== STXBP2 Syntaxin-binding protein 2 in Sus scrofa ==

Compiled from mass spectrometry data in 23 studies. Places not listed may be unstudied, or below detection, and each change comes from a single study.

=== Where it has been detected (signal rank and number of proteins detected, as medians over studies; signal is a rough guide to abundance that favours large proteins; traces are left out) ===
* anterior pituitary cells | #640 of 6400 (1 study)
* kidney | #690 of 3300 (1 study)
* peripheral blood mononuclear cells | #740 of 2800 (1 study)
* sperm | #620 of 1800 (1 study)
* lung | #1100 of 4600 (1 study)
* sperm | #710 of 1700 (1 study)
* airway leukocytes | #860 of 2400 (1 study)
* jejunum | #1100 of 3500 (1 study)
* stomach pylorus | #1100 of 3000 (1 study)
* lung | #1300 of 4200 (2 studies, 1300 to 1400)
* distal colon | #1200 of 3200 (1 study)
* endometrium | #1500 of 5100 (1 study)
* IPEC-J2 cells (Sus scrofa with Salmonella enterica) | #970 of 2100 (1 study)
* IPEC-J2 cells | #980 of 2000 (1 study)
* stomach fundus | #1100 of 2400 (1 study)
* lung lower lobe | #1400 of 3200 (1 study)
* lung upper lobe | #1400 of 2900 (1 study)
* proximal colon | #1600 of 3500 (1 study)
* liver | #2600 of 5600 (1 study)
* ileum | #2000 of 3300 (1 study)
* pancreas | #2900 of 6500 (2 studies, 2200 to 3600)
* granulosa cells | #2500 of 4300 (1 study)
* pancreatic ductal organoids | #5000 of 8300 (1 study)

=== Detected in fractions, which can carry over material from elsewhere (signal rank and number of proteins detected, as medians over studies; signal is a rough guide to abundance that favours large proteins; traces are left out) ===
* seminal plasma, extracellular vesicles | #48 of 1500 (4 studies, 38 to 180)
* milk, extracellular vesicles | #74 of 280 (1 study)
* gastric parietal cells, tubulovesicles | #240 of 2400 (1 study)
* gastric parietal cells, stimulation-associated vesicles | #330 of 2400 (1 study)